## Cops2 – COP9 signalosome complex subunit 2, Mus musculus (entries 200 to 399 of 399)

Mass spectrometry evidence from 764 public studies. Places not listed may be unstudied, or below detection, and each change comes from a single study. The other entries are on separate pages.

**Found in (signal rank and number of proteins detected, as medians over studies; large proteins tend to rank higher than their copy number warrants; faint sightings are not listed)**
  spleen B cells — #1400 of 5900 (2 studies, 1100 to 1800)
  thoracic aorta — #1700 of 7900 (1 study)
  T-cell blasts — #1200 of 4100 (1 study)
  nucleus accumbens — #790 of 1700 (4 studies, 600 to 910)
  AML12 cells — #1200 of 4100 (3 studies, 810 to 1400)
  granulosa cells — #1100 of 3200 (1 study)
  paw skin — #1600 of 6900 (2 studies, 1500 to 1700)
  3T3-L1 adipocytes — #1100 of 3000 (1 study)
  large intestine — #1700 of 7300 (1 study)
  gonadal adipose tissue — #1600 of 6400 (1 study)
  GT1-7 cells — #1200 of 3700 (1 study)
  peritoneal mast cells — #1400 of 4700 (1 study)
  reticulocytes — #890 of 2000 (1 study)
  macrophages — #1500 of 5500 (2 studies, 1100 to 1900)
  Th17 cells — #1400 of 4600 (2 studies, 1300 to 1500)
  mesangial cells — #1200 of 3500 (1 study)
  stomach — #1800 of 7700 (3 studies, 1700 to 2300)
  MEF cells — #1400 of 5100 (1 study)
  splenic red pulp macrophages — #1600 of 6400 (1 study)
  alveolar type 2 cells — #1200 of 3700 (1 study)
  sperm — #1300 of 4200 (3 studies, 1300 to 1900)
  ventral mesencephalon — #780 of 1500 (1 study)
  left ventricle — #1400 of 4700 (6 studies, 930 to 1700)
  mast cells — #1700 of 6600 (1 study)
  glomerulus — #1500 of 5100 (4 studies, 1300 to 2700)
  hepatoma cells — #1900 of 8600 (1 study)
  cortical projection neurons — #790 of 1400 (1 study)
  leukemia stem cells — #1600 of 6100 (2 studies, 1100 to 2200)
  cancer-associated fibroblasts — #1600 of 5500 (1 study)
  bone marrow — #1400 of 4400 (4 studies, 1300 to 1900)
  peritoneal macrophages — #1800 of 6800 (1 study)
  liver endothelial cells — #1400 of 4100 (1 study)
  lymph node fibroblastic reticular cells — #1100 of 2800 (1 study)
  subcutaneous white adipose tissue — #1700 of 6100 (3 studies, 1400 to 1800)
  bone marrow monocytes — #1400 of 4100 (1 study)
  back skin — #1300 of 3600 (1 study)
  lung — #1600 of 5700 (19 studies, middle half 1300 to 1900)
  bone marrow neutrophils — #1400 of 4000 (3 studies, 1100 to 1400)
  subcutaneous adipose tissue — #1700 of 6200 (2 studies, 1500 to 1900)
  brain endothelial cells — #1400 of 4300 (5 studies, 1200 to 1600)
  RAW264.7 cells (Mus musculus with Streptococcus suis) — #1200 of 2800 (1 study)
  gastric epithelial cells — #1500 of 4400 (1 study)
  kidney — #1600 of 5200 (23 studies, middle half 1300 to 1800)
  peritoneal exudate cells — #1500 of 4700 (1 study)
  submandibular gland — #1400 of 3900 (1 study)
  fetal liver HSPCs — #1400 of 3800 (1 study)
  caudate putamen — #870 of 1500 (1 study)
  heart — #1400 of 3700 (31 studies, middle half 1000 to 1600)
  Hoxb8-derived neutrophils — #1400 of 3900 (1 study)
  Y1 cells — #1300 of 3400 (1 study)
  liver — #1600 of 5100 (79 studies, middle half 1400 to 1900)
  renal proximal tubule cells — #1000 of 2000 (1 study)
  cecum — #1500 of 4200 (1 study)
  blood myeloid cells — #1800 of 6000 (1 study)
  mixed forebrain culture — #1300 of 3300 (1 study)
  visceral adipose tissue — #1900 of 6300 (2 studies, 1600 to 2100)
  naive CD4+ T cells — #1400 of 3500 (2 studies, 1100 to 1600)
  ML-1 cells — #2000 of 7000 (1 study)
  BMA3.1A7 cells — #1800 of 5500 (1 study)
  osteoclasts — #1400 of 3400 (1 study)
  circle of Willis — #1500 of 4000 (1 study)
  distal colon — #1800 of 6000 (1 study)
  lung neutrophils — #1500 of 4000 (2 studies, 1200 to 1800)
  flexor digitorum brevis muscle — #980 of 1700 (1 study)
  tibialis anterior muscle — #1100 of 2000 (3 studies, 670 to 1300)
  motor cortex — #1100 of 2100 (1 study)
  intestinal organoids — #1600 of 4600 (3 studies, 1500 to 1600)
  kidney tubules — #1900 of 6100 (2 studies, 1500 to 2300)
  induced regulatory T cells — #1500 of 3800 (1 study)
  bone marrow-derived dendritic cells — #1400 of 3200 (1 study)
  C2C12 myotubes — #1500 of 3700 (4 studies, 1100 to 1600)
  ileum — #2000 of 6100 (1 study)
  RAW264.7 cells — #1800 of 5100 (4 studies, 1200 to 2200)
  aorta — #1700 of 4400 (3 studies, 1300 to 1900)
  medial prefrontal cortex — #1200 of 2400 (1 study)
  proximal colon — #2000 of 5900 (1 study)
  sublingual gland — #1600 of 3900 (1 study)
  immortalized bone marrow-derived macrophages — #1700 of 4400 (5 studies, 1000 to 1900)
  intestine — #2300 of 7600 (3 studies, 1700 to 2500)
  colon — #1500 of 3400 (11 studies, middle half 1400 to 1800)
  hepatocytes — #1900 of 4900 (4 studies, 850 to 3200)
  cortical thymic epithelial cells — #1400 of 2900 (1 study)
  prostate — #1500 of 3100 (2 studies, 1400 to 1600)
  naive CD8+ T cells — #1800 of 4700 (2 studies, 1400 to 2300)
  jejunum — #2000 of 5400 (3 studies, 1300 to 3300)
  aortic arch — #1100 of 1700 (1 study)
  kidney (Mus musculus with Mouse kidney parvovirus) — #1200 of 2100 (1 study)
  γδT17 cells — #2100 of 6100 (1 study)
  aortic root — #1400 of 2400 (1 study)
  superior mesenteric artery — #1400 of 2400 (1 study)
  colon epithelial cells — #1900 of 4700 (5 studies, 780 to 2400)
  small intestine — #2200 of 6000 (2 studies, 2100 to 2200)
  RIL-175 cells — #1200 of 1900 (1 study)
  Purkinje cells — #1400 of 2600 (1 study)
  splenic CD4+ T cells — #1200 of 1700 (1 study)
  blood basophils — #1700 of 3700 (1 study)
  muscle-tendon junction — #1700 of 3400 (1 study)
  blood plasma — #1400 of 2400 (1 study)
  Paneth cells (Mus musculus with Salmonella enterica) — #2000 of 4600 (1 study)
  skin — #1500 of 2700 (3 studies, 1000 to 1700)
  cortical GFP-negative cells — #1800 of 3900 (2 studies, 1500 to 2200)
  primary hepatocytes — #2000 of 4900 (2 studies, 1900 to 2200)
  EpH4 cells — #1200 of 1800 (1 study)
  J774A.1 cells — #2300 of 5900 (1 study)
  dorsal root ganglion macrophages — #1300 of 1900 (1 study)
  Paneth cells — #2000 of 4600 (1 study)
  synovial fluid cells — #1700 of 3100 (1 study)
  Hoxb8-FL cells — #1500 of 2600 (1 study)
  lineage-negative bone marrow cells — #1900 of 4000 (1 study)
  activated CD4+ T cells — #2100 of 4600 (2 studies, 1700 to 2500)
  colon epithelium (Mus musculus with Citrobacter rodentium) — #2400 of 6300 (1 study)
  abscess interface (Mus musculus with Staphylococcus aureus) — #1500 of 2200 (1 study)
  intestinal epithelial cells — #2700 of 7300 (1 study)
  alveolar macrophages — #2100 of 4000 (1 study)
  liver-recruited macrophages — #2600 of 4600 (1 study)

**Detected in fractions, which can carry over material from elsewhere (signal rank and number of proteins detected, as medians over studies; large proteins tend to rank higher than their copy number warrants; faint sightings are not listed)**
  hippocampus, cytosol — #310 of 7800 (1 study)
  cerebral cortex, cytosol — #360 of 8200 (1 study)
  gastrocnemius muscle, soluble fraction — #500 of 4300 (1 study)
  cortical neurons, membranes — #360 of 1900 (1 study)
  hippocampus, soluble fraction — #320 of 1500 (1 study)
  retina outer nuclear layer, outer nuclear layer — #520 of 3200 (1 study)
  embryonic fibroblasts, chromatin gradient fraction 4 — #410 of 1900 (1 study)
  cortical cultures, culture medium — #500 of 2500 (1 study)
  liver, extracellular vesicles — #380 of 1400 (1 study)
  brain, extracellular vesicles — #630 of 3700 (1 study)
  astrocytes, culture medium — #620 of 3400 (1 study)
  stem cells, chromatin — #720 of 4600 (1 study)
  retina photoreceptor segments, photoreceptor segments — #610 of 3000 (1 study)
  skeletal muscle, cytosol — #430 of 1500 (1 study)
  pancreatic cancer cells, culture medium — #600 of 2800 (1 study)
  C2C12 cells, cytoplasm — #1000 of 6900 (1 study)
  bone marrow, cytoplasm — #1000 of 7300 (1 study)
  retina, membranes — #790 of 4200 (1 study)
  cerebral cortex, synaptosomes — #1000 of 6400 (2 studies, 720 to 1300)
  hippocampus, synaptosomes — #880 of 4800 (3 studies, 820 to 1200)
  MH-S cells, extracellular vesicles — #840 of 4300 (1 study)
  inferior colliculus, synaptosome-enriched P2 fraction — #880 of 4700 (1 study)
  SCLC cells, extracellular vesicles — #630 of 2300 (1 study)
  lung, nuclear extract — #1100 of 7400 (1 study)
  cerebral cortex, synaptoneurosomes — #1200 of 8600 (1 study)
  embryonic stem cells, cytosol — #770 of 3300 (1 study)
  heart, membranes — #940 of 4900 (1 study)
  striatum, synaptosomes — #1200 of 7800 (1 study)
  embryonic stem cells, nucleus — #860 of 3600 (2 studies, 750 to 960)
  heart left ventricle, soluble fraction — #890 of 3800 (1 study)
  small intestinal epithelial cells, cytosol — #1000 of 4900 (1 study)
  hepatic stellate cells, cytosol — #820 of 3100 (1 study)
  cortical cultures, culture medium (Mus musculus with Human alphaherpesvirus 1) — #770 of 2600 (1 study)
  dermal microvascular endothelial cells, extracellular vesicles — #920 of 3300 (1 study)
  primary myoblasts, cytoplasm — #1000 of 3800 (1 study)
  brain, synaptoneurosomes — #1100 of 4300 (1 study)
  brain, membranes — #1100 of 4600 (1 study)
  embryonic stem cells, chromatin — #1000 of 3500 (1 study)
  cortical neuron neurites, neurites — #1200 of 4500 (1 study)
  kidney, nuclear extract — #1500 of 7200 (1 study)
  cancer-associated fibroblasts, culture medium — #1000 of 3400 (1 study)
  bone marrow neutrophils, neutrophil extracellular traps (Mus musculus with SFTS virus) — #1100 of 4200 (1 study)
  liver, cytoplasm — #1500 of 6600 (1 study)
  bone marrow neutrophils, neutrophil extracellular traps — #1300 of 4600 (1 study)
  mesothelial cells, cytosol — #1200 of 4200 (1 study)
  liver, nuclear extract — #1600 of 6500 (1 study)
  bone marrow, membranes — #2000 of 8900 (1 study)
  gonadal white adipocytes, culture medium — #1800 of 6900 (1 study)

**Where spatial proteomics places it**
  cytoplasm — liver

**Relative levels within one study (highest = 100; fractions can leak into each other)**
  2-cell embryo 100, 4-cell embryo 98, 8-cell embryo 94, metaphase II oocytes 94, down to blastocyst 16
  brain 100, liver 68, kidney 56
  thymus 100, spleen 79, lung 26, kidney 4
  8-cell embryo 100, morula 90, MII oocytes 89, 4-cell embryo 89, down to blastocyst 45
  brain 100, skeletal muscle 67, spleen 56, gonadal adipose tissue 51, down to small intestine 28
  fractions of neural stem cells: cytosol 100, whole 60, nucleus 32
  fractions of 4T1 cells: large extracellular vesicles 100, 2800 g pellet 78, small extracellular vesicles 56, blebbisomes 47, down to motile vesicles 18

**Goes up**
  EpCAM+ colonic epithelial cells sorted from distal colon of C57BL/6 mice; C. rodentium-attached vs non-attached cells, wild-type infection at 6 dpi: 1.3-fold (n=3)
  lung of adult male C57BL/6 mice; LPS plus insulin vs saline control: quantified only in LPS + insulin (n=3)
  oocytes isolated from mouse ovaries; postnatal day 15 vs day 10: 1.6-fold (n=6)

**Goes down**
  splenic follicular B cells from mice, sorted and activated in culture with anti-IgM and IL-4 for 24 h; Myc knockout vs control: 1.7-fold (n=3)
  blastocysts from C57BL/6J female x PWK/PhJ male mice, cultured in vitro from 8-cell embryos vs full-grown oocytes of C57BL/6J female mice; blastocyst vs full-grown oocyte: 4.3-fold (n=2)
  EpCAM+ colonic epithelial cells sorted from distal colon of C57BL/6 mice; CRM12 C. rodentium-attached cells (6 dpi) vs uninfected: 1.3-fold (n=3)
  mouse embryonic fibroblasts and early iPSC colonies during reprogramming with Yamanaka factors; CYLD-deficient vs wild-type, day 3 of reprogramming: 1.7-fold (n=3)
  mouse embryonic fibroblasts and early iPSC colonies during reprogramming with Yamanaka factors; CYLD-deficient vs wild-type, day 4 of reprogramming: 1.8-fold (n=3)
  matrix vesicles isolated from extracellular matrix of MC3T3-E1 mouse osteoblast cultures; day 21 vs day 7 of osteogenic differentiation: 1.9-fold (n=3)
  allograft tumors of mouse melanoma cells grown in C57BL/6 mice; Ndufs4 knockout vs non-targeting control: 1.4-fold (n=4)
  mouse NIH-3T3 fibroblasts; valinomycin with oleic acid vs valinomycin alone: quantified only in Valinomycin (n=3)

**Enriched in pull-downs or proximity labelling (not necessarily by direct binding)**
  streptavidin pull-downs of V5-FZD4-BioID from mouse bEnd.3 brain endothelial cells vs streptavidin pull-downs of GFP-BioID from mouse bEnd.3 brain endothelial cells; FZD4-BioID pull-down vs GFP-BioID pull-down: 3.3-fold (n=2)
  chromatin immunoprecipitates from formaldehyde-crosslinked lung of C57BL/6N mice; BMAL1 pull-down vs IgG control, ZT7: quantified only in BMAL1 ZT7 (n=3)
  chromatin immunoprecipitates from formaldehyde-crosslinked lung of C57BL/6N mice; CLOCK pull-down vs IgG control, ZT7: quantified only in CLOCK ZT7 (n=3)
  streptavidin pull-downs from striatum of adult mice with APEX2 expressed in dopaminergic neurons; APEX2 labeling vs APEX2-negative control: quantified only in Str APEX2 (n=4)

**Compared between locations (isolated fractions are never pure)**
  extracellular vesicles from mouse 4T1 breast cancer cells; MoVes vs small EVs: 2.8-fold lower (n=3)
  extracellular vesicles from mouse 4T1 breast cancer cells; MoVes vs large EVs: 6.5-fold lower (n=3)
  Mus musculus; brain capillary fraction vs whole brain lysate: 3.3-fold lower (n=4)
  Mus musculus; isolated brain endothelial cells vs full brain tissue: 2.5-fold lower (n=4)
  Mus musculus; kidney vs brain: 1.8-fold lower (n=2)
  Mus musculus; kidney vs brain: 1.5-fold lower (n=2)
  Mus musculus; liver vs brain: 1.5-fold lower (n=2)
  Mus musculus; liver vs brain: 1.4-fold lower (n=2)
  Mus musculus; lung vs kidney: 4.5-fold higher (n=3)
  mouse neural stem cells; nucleus vs whole cell input: 1.8-fold lower (n=4)
  mouse neural stem cells; nucleus vs cytosol: 3.1-fold lower (n=4)
  Mus musculus T-cell blasts; TIS vs parental cell lysate: 3.2-fold lower (n=3)
  Mus musculus T-cell blasts; exosomes vs parental cell lysate: 20-fold lower (n=3)
  Mus musculus T-cell blasts; TIS vs parental cell lysate: 47-fold lower (n=3)